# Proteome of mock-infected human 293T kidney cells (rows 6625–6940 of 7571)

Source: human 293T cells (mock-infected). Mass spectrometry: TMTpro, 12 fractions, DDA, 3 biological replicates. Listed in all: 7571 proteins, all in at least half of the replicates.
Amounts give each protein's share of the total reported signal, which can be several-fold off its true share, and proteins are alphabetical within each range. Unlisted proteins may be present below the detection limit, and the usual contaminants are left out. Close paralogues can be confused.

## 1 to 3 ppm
Lysosomal cobalamin transporter ABCD4 (ABCD4); Long-chain-fatty-acid--CoA ligase 5 (ACSL5); Acyl-coenzyme A synthetase ACSM3, mitochondrial (ACSM3); Uncharacterized aarF domain-containing protein kinase 2 (ADCK2); Aftiphilin (AFTPH); Protein argonaute-1 (AGO1); Aryl hydrocarbon receptor (AHR); A-kinase anchor protein 5 (AKAP5); Aldo-keto reductase family 1 member B10 (AKR1B10); RAC-gamma serine/threonine-protein kinase (AKT3); Centrosome-associated protein ALMS1 (ALMS1); Protein angel homolog 1 (ANGEL1); Ankyrin repeat and IBR domain-containing protein 1 (ANKIB1); Ankyrin repeat domain-containing protein 13A (ANKRD13A).
Ankyrin repeat domain-containing protein 27 (ANKRD27); Ankyrin repeat domain-containing protein 39 (ANKRD39); Ankyrin repeat domain-containing protein 49 (ANKRD49); AP-4 complex subunit epsilon-1 (AP4E1); AP-5 complex subunit sigma-1 (AP5S1); ADP-ribosylation factor-related protein 1 (ARFRP1); Rho guanine nucleotide exchange factor 5 (ARHGEF5); AT-rich interactive domain-containing protein 5B (ARID5B); Arrestin domain-containing protein 1 (ARRDC1); Arf-GAP with SH3 domain, ANK repeat and PH domain-containing protein 1 (ASAP1); Cyclic AMP-dependent transcription factor ATF-7 (ATF7); Polyamine-transporting ATPase 13A3 (ATP13A3); BBSome complex member BBS2 (BBS2); Biogenesis of lysosome-related organelles complex 1 subunit 6 (BLOC1S6).
Bone morphogenetic protein receptor type-1A (BMPR1A); Butyrophilin subfamily 3 member A2 (BTN3A2); Uncharacterized protein C1orf50 (C1orf50); Voltage-dependent calcium channel subunit alpha-2/delta-2 (CACNA2D2); Calcium-binding and coiled-coil domain-containing protein 1 (CALCOCO1); Coiled-coil domain-containing protein 32 (CCDC32); CD109 antigen (CD109); CDKN2AIP N-terminal-like protein (CDKN2AIPNL); Centromere protein N (CENPN); Centrosomal protein of 83 kDa (CEP83); N-chimaerin (CHN1); Dual specificity protein kinase CLK3 (CLK3); Citramalyl-CoA lyase, mitochondrial (CLYBL); Collagen alpha-1(XIV) chain (COL14A1).
COMM domain-containing protein 7 (COMMD7); Protoheme IX farnesyltransferase, mitochondrial (COX10); Ceruloplasmin (CP); Copine-8 (CPNE8); Carboxypeptidase Q (CPQ); Cyclic AMP-responsive element-binding protein 3-like protein 2 (CREB3L2); Cysteine-rich protein 2 (CRIP2); Ciliary rootlet coiled-coil protein 2 (CROCC2); CREB-regulated transcription coactivator 3 (CRTC3); Centrosome and spindle pole-associated protein 1 (CSPP1); Cytochrome P450 2S1 (CYP2S1); Cytochrome P450 4F12 (CYP4F12); DCN1-like protein 3 (DCUN1D3); DENN domain-containing protein 11 (DENND11).
Deubiquitinase DESI2 (DESI2); Diacylglycerol kinase epsilon (DGKE); Disco-interacting protein 2 homolog A (DIP2A); Dixin (DIXDC1); Disks large homolog 5 (DLG5); Homeobox protein DLX-5 (DLX5); Dystrophia myotonica WD repeat-containing protein (DMWD); DnaJ homolog subfamily C member 14 (DNAJC14); Dedicator of cytokinesis protein 8 (DOCK8); Cytoplasmic dynein 2 intermediate chain 2 (DYNC2I2); EEF1A lysine methyltransferase 4 (EEF1AKMT4); EH domain-containing protein 2 (EHD2); Eukaryotic translation initiation factor 1 (EIF1); EMILIN-3 (EMILIN3).
Ectonucleoside triphosphate diphosphohydrolase 6 (ENTPD6); Ectonucleoside triphosphate diphosphohydrolase 7 (ENTPD7); Band 4.1-like protein 4B (EPB41L4B); Exostosin-like 2 (EXTL2); Exostosin-like 3 (EXTL3); FAS-associated death domain protein (FADD); Protein FAM171A2 (FAM171A2); Protein FAM234B (FAM234B); Protein FAM3A (FAM3A); Protein FAM83G (FAM83G); FAST kinase domain-containing protein 3, mitochondrial (FASTKD3); Probable fibrosin-1 (FBRS); F-box/LRR-repeat protein 19 (FBXL19); Fibroblast growth factor 2 (FGF2).
Fructosamine-3-kinase (FN3K); Folliculin-interacting protein 1 (FNIP1); Fucose-1-phosphate guanylyltransferase (FPGT); FERM domain-containing protein 8 (FRMD8); Follistatin-related protein 1 (FSTL1); FUN14 domain-containing protein 1 (FUNDC1); Neuromodulin (GAP43); Flap endonuclease GEN homolog 1 (GEN1); Gamma-glutamylaminecyclotransferase (GGACT); Gametogenetin-binding protein 2 (GGNBP2); Glucose-induced degradation protein 4 homolog (GID4); Glycerate kinase (GLYCTK); Glucocorticoid modulatory element-binding protein 1 (GMEB1); Glycerol-3-phosphate acyltransferase 3 (GPAT3).
G patch domain-containing protein 3 (GPATCH3); G-protein-signaling modulator 1 (GPSM1); General transcription factor 3C polypeptide 6 (GTF3C6); PTB domain-containing engulfment adapter protein 1 (GULP1); 3-hydroxyanthranilate 3,4-dioxygenase (HAAO); Histone deacetylase 7 (HDAC7); HLA class I histocompatibility antigen, alpha chain G (HLA-G); Homeobox protein Hox-A5 (HOXA5); Homeobox protein Hox-C10 (HOXC10); Homeobox protein Hox-D13 (HOXD13); Putative heat shock protein HSP 90-alpha A4 (HSP90AA4P); Little elongation complex subunit 2 (ICE2); Gamma-interferon-inducible lysosomal thiol reductase (IFI30); Intraflagellar transport protein 57 homolog (IFT57).
Innate immunity activator protein (INAVA); Inositol polyphosphate 1-phosphatase (INPP1); Integrator complex subunit 15 (INTS15); Integrin beta-4 (ITGB4); Kelch repeat and BTB domain-containing protein 7 (KBTBD7); BTB/POZ domain-containing protein KCTD8 (KCTD8); 3-ketodihydrosphingosine reductase (KDSR); Uncharacterized protein KIAA0930 (KIAA0930); UPF0606 protein KIAA1549 (KIAA1549); Kelch-like protein 22 (KLHL22); Importin subunit alpha-6 (KPNA5); KICSTOR complex protein kaptin (KPTN); Lysosomal-associated transmembrane protein 4B (LAPTM4B); Ligand-dependent corepressor (LCOR).
LIM domain-binding protein 1 (LDB1); Low density lipoprotein receptor adapter protein 1 (LDLRAP1); Lipoyl synthase, mitochondrial (LIAS); Protein lin-37 homolog (LIN37); Protein-lysine 6-oxidase (LOX); Lysophosphatidylcholine acyltransferase 2 (LPCAT2); Lysophospholipid acyltransferase LPCAT4 (LPCAT4); Leucine-rich repeat and calponin homology domain-containing protein 1 (LRCH1); Leucine-rich repeat protein 1 (LRR1); Latexin (LXN); Leucine zipper putative tumor suppressor 3 (LZTS3); Repressor of RNA polymerase III transcription MAF1 homolog (MAF1); Dual specificity mitogen-activated protein kinase kinase 5 (MAP2K5); Mitogen-activated protein kinase kinase kinase kinase 3 (MAP4K3).
Mannan-binding lectin serine protease 1 (MASP1); Membrane-bound transcription factor site-1 protease (MBTPS1); Probable methyltransferase-like protein 25 (METTL25); Methyltransferase-like 26 (METTL26); RNA-binding protein MEX3D (MEX3D); Sodium-dependent glucose transporter 1 (MFSD4B); E3 ubiquitin-protein ligase MIB2 (MIB2); Mesoderm induction early response protein 3 (MIER3); Mitoguardin 1 (MIGA1); MOB kinase activator 3A (MOB3A); C-type mannose receptor 2 (MRC2); Large ribosomal subunit protein uL23m (MRPL23); NADH-ubiquinone oxidoreductase chain 1 (MT-ND1); Myotubularin-related protein 10 (MTMR10).
Major vault protein (MVP); Unconventional myosin-VIIa (MYO7A); Myb-related transcription factor, partner of profilin (MYPOP); Deubiquitinase MYSM1 (MYSM1); N-alpha-acetyltransferase 38, NatC auxiliary subunit (NAA38); NADH dehydrogenase (ubiquinone) complex I, assembly factor 6 (NDUFAF6); Serine/threonine-protein kinase Nek3 (NEK3); Serine/threonine-protein kinase Nek4 (NEK4); Protein Niban 1 (NIBAN1); Glycylpeptide N-tetradecanoyltransferase 2 (NMT2); Nephrocystin-3 (NPHP3); Neurensin-2 (NRSN2); Bis(5'-nucleosyl)-tetraphosphatase [asymmetrical] (NUDT2); ADP-ribose glycohydrolase OARD1 (OARD1).
Esterase OVCA2 (OVCA2); PPP2R1A-PPP2R2A-interacting phosphatase regulator 1 (PABIR1); Pantothenate kinase 3 (PANK3); Pannexin-1 (PANX1); Protocadherin beta-5 (PCDHB5); cGMP-inhibited 3',5'-cyclic phosphodiesterase 3A (PDE3A); Platelet-derived growth factor receptor alpha (PDGFRA); [Pyruvate dehydrogenase (acetyl-transferring)] kinase isozyme 2, mitochondrial (PDK2); Probable phosphoglycerate mutase 4 (PGAM4); Sesquipedalian-1 (PHETA1); Pleckstrin homology-like domain family B member 3 (PHLDB3); PH domain leucine-rich repeat-containing protein phosphatase 1 (PHLPP1); GPI ethanolamine phosphate transferase 1 (PIGN); Phosphatidylinositol 5-phosphate 4-kinase type-2 alpha (PIP4K2A).
1-phosphatidylinositol 4,5-bisphosphate phosphodiesterase delta-3 (PLCD3); 1-phosphatidylinositol 4,5-bisphosphate phosphodiesterase gamma-2 (PLCG2); Phospholipase D2 (PLD2); Pleckstrin homology domain-containing family J member 1 (PLEKHJ1); Phospholipid phosphatase 1 (PLPP1); Paraneoplastic antigen-like protein 8A (PNMA8A); Patatin-like phospholipase domain-containing protein 2 (PNPLA2); Centrosomal protein POC5 (POC5); DNA polymerase lambda (POLL); DNA-directed RNA polymerase II subunit GRINL1A (POLR2M); Serum paraoxonase/arylesterase 1 (PON1); Serine/threonine-protein phosphatase 2A regulatory subunit B'' subunit gamma (PPP2R3C); Serine/threonine-protein phosphatase 2A 56 kDa regulatory subunit gamma isoform (PPP2R5C); Serine/threonine-protein phosphatase 2B catalytic subunit gamma isoform (PPP3CC).
PR domain zinc finger protein 10 (PRDM10); DNA-directed primase/polymerase protein (PRIMPOL); cAMP-dependent protein kinase type I-beta regulatory subunit (PRKAR1B); Proline-rich protein 14 (PRR14); Tyrosine-protein phosphatase non-receptor type 12 (PTPN12); Peroxidasin homolog (PXDN); Pygopus homolog 2 (PYGO2); Ras-related protein Rab-2B (RAB2B); Ras-related protein Rab-39A (RAB39A); Ras-related protein Rab-40C (RAB40C); Ral GTPase-activating protein subunit alpha-2 (RALGAPA2); DNA endonuclease RBBP8 (RBBP8); RNA binding protein fox-1 homolog 2 (RBFOX2); RCC1 domain-containing protein 1 (RCCD1).
DNA-binding protein RFX7 (RFX7); E3 ubiquitin-protein ligase RNF167 (RNF167); E3 ubiquitin-protein ligase RNF34 (RNF34); E3 ubiquitin-protein ligase NRDP1 (RNF41); Ribosomal protein uL3-like (RPL3L); RNA pseudouridylate synthase domain-containing protein 1 (RPUSD1); Pseudouridylate synthase RPUSD2 (RPUSD2); RING1 and YY1-binding protein (RYBP); Protein S100-A16 (S100A16); Polycomb protein SCMH1 (SCMH1); Protein-associating with the carboxyl-terminal domain of ezrin (SCYL3); Selenocysteine insertion sequence-binding protein 2-like (SECISBP2L); Protein sel-1 homolog 3 (SEL1L3); Serpin A12 (SERPINA12).
Corticosteroid-binding globulin (SERPINA6); Histone-lysine N-methyltransferase SETD5 (SETD5); Histone-lysine N-methyltransferase SETMAR (SETMAR); Sideroflexin-5 (SFXN5); SH3KBP1-binding protein 1 (SHKBP1); Serine/threonine-protein kinase SIK2 (SIK2); Suppressor of IKBKE 1 (SIKE1); SUMO-interacting motif-containing protein 1 (SIMC1); NAD-dependent protein deacylase sirtuin-6 (SIRT6); Homeobox protein SIX4 (SIX4); Solute carrier family 15 member 4 (SLC15A4); Sialin (SLC17A5); Mitochondrial glutathione transporter SLC25A40 (SLC25A40); Equilibrative nucleoside transporter 2 (SLC29A2).
Zinc transporter ZIP11 (SLC39A11); Solute carrier family 49 member 4 (SLC49A4); Y+L amino acid transporter 2 (SLC7A6); SMC5-SMC6 complex localization factor protein 1 (SLF1); Small integral membrane protein 7 (SMIM7); Small integral membrane protein 8 (SMIM8); snRNA-activating protein complex subunit 4 (SNAPC4); Spectrin beta chain, erythrocytic (SPTB); Afadin- and alpha-actinin-binding protein (SSX2IP); Suppressor of tumorigenicity 7 protein (ST7); STEAP1 protein (STEAP1); Serine/threonine-protein kinase 25 (STK25); STE20/SPS1-related proline-alanine-rich protein kinase (STK39); Syntaxin-2 (STX2).
Transcription factor SPT20 homolog (SUPT20H); Sushi domain-containing protein 2 (SUSD2); Synaptojanin-2 (SYNJ2); Transcription initiation factor TFIID subunit 12 (TAF12); TBC1 domain family member 8B (TBC1D8B); Transcription factor 12 (TCF12); Transcription factor 7 (TCF7); V-type proton ATPase 116 kDa subunit a 3 (TCIRG1); T-complex protein 11-like protein 1 (TCP11L1); Poly(A) RNA polymerase GLD2 (TENT2); Transcription factor AP-4 (TFAP4); Tissue factor pathway inhibitor (TFPI); Homeobox protein TGIF1 (TGIF1); 52 kDa repressor of the inhibitor of the protein kinase (THAP12).
TM2 domain-containing protein 3 (TM2D3); Transmembrane protein 104 (TMEM104); Transmembrane protein 115 (TMEM115); Transmembrane protein 164 (TMEM164); Transmembrane protein 168 (TMEM168); Transmembrane protein 248 (TMEM248); Tumor necrosis factor alpha-induced protein 2 (TNFAIP2); Tumor necrosis factor alpha-induced protein 8 (TNFAIP8); Tumor necrosis factor receptor superfamily member 10B (TNFRSF10B); TNF receptor-associated factor 6 (TRAF6); tRNA (cytosine(38)-C(5))-methyltransferase (TRDMT1); Tripartite motif-containing protein 14 (TRIM14); E3 ubiquitin-protein ligase TRIM4 (TRIM4); tRNA (uracil-5-)-methyltransferase homolog B (TRMT2B).
Probable tRNA (uracil-O(2)-)-methyltransferase (TRMT44); tRNA 2'-phosphotransferase 1 (TRPT1); Tetraspanin-7 (TSPAN7); E3 ubiquitin-protein ligase TTC3 (TTC3); Tubulin monoglutamylase TTLL4 (TTLL4); Gamma-tubulin complex component 5 (TUBGCP5); Terminal uridylyltransferase 7 (TUT7); Thioredoxin domain-containing protein 15 (TXNDC15); Splicing factor U2AF 26 kDa subunit (U2AF1L4); Ubiquitin-conjugating enzyme E2 E2 (UBE2E2); Versican core protein (VCAN); Vacuolar protein sorting-associated protein 41 homolog (VPS41); WAS protein family homolog 6 (WASH6P); WD repeat domain-containing protein 83 (WDR83).
WD and tetratricopeptide repeats protein 1 (WDTC1); WD repeat domain phosphoinositide-interacting protein 2 (WIPI2); DNA repair protein XRCC3 (XRCC3); YY1-associated factor 2 (YAF2); Protein YIPF1 (YIPF1); E3 SUMO-protein ligase ZBED1 (ZBED1); Zinc finger and BTB domain-containing protein 1 (ZBTB1); Zinc finger and BTB domain-containing protein 24 (ZBTB24); Palmitoyltransferase ZDHHC14 (ZDHHC14); Zinc finger homeobox protein 4 (ZFHX4); mRNA decay activator protein ZFP36L1 (ZFP36L1); Zinc finger protein ZFPM1 (ZFPM1); Zinc finger FYVE domain-containing protein 1 (ZFYVE1); Zinc finger protein 462 (ZNF462).
Zinc finger protein 518A (ZNF518A); Zinc finger protein 580 (ZNF580); Zinc finger protein 652 (ZNF652); Zinc finger protein 689 (ZNF689); Zinc finger protein 69 (ZNF69); Zinc finger protein 746 (ZNF746); Zinc finger protein 770 (ZNF770); Zinc finger protein 92 (ZNF92).